== Plasmodium falciparum PF3D7_1121700, Protein GCN20 ==

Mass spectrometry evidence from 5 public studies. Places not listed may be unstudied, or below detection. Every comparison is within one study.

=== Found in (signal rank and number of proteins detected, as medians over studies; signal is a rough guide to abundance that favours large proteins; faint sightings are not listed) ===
- cultured cells [no. 930 of 3800 (2 studies, 680 to 1200)]
- asexual blood stage (Plasmodium falciparum with Homo sapiens) [no. 1200 of 5900 (1 study)]
- gametocytes [no. 1400 of 4300 (1 study)]
- stage V gametocytes [no. 1100 of 2300 (1 study)]
- cultured cells (Plasmodium falciparum with Homo sapiens) [no. 1700 of 2500 (1 study)]